THUMP domain-containing protein (SAOUHSC_01460), Staphylococcus aureus [Q2FYI6]

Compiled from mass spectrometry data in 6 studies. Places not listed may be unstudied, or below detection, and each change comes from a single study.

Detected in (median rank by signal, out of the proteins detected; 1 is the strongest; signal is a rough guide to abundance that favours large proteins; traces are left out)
cultured cells: #520 of 1500 (5 studies, 400 to 660)

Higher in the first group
monensin-resistant mutant 1 vs susceptible parent strain [Staphylococcus aureus USA300 JE2 strains grown in Mueller-Hinton broth]: 1.3x (n=2)
monensin-resistant mutant 2 vs susceptible parent strain [Staphylococcus aureus USA300 JE2 strains grown in Mueller-Hinton broth]: 1.4x (n=2)
monensin-resistant mutant 3 vs susceptible parent strain [Staphylococcus aureus USA300 JE2 strains grown in Mueller-Hinton broth]: 1.6x (n=2)
monensin-resistant mutant 4 vs susceptible parent strain [Staphylococcus aureus USA300 JE2 strains grown in Mueller-Hinton broth]: 1.5x (n=2)